# PA1494 Mucoidy inhibitor MuiA in Pseudomonas aeruginosa

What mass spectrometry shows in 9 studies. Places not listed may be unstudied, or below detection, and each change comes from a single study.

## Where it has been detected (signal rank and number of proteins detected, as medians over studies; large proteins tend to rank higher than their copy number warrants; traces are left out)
* cultured cells — no. 1200 of 3300 (7 studies, 800 to 1900)
* cultured cells (Pseudomonas aeruginosa with Pseudomonas phage phiKZ) — no. 1200 of 3000 (2 studies, 1200 to 1300)
* cultured cells (Pseudomonas aeruginosa with Pseudomonas phage WCHPA-P1) — no. 1400 of 3400 (1 study)

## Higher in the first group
* carbenicillin (4 h) vs untreated 4 h control — Pseudomonas aeruginosa clinical isolate LESB58 grown in cation-adjusted Mueller-Hinton broth — 5.9x (n=4)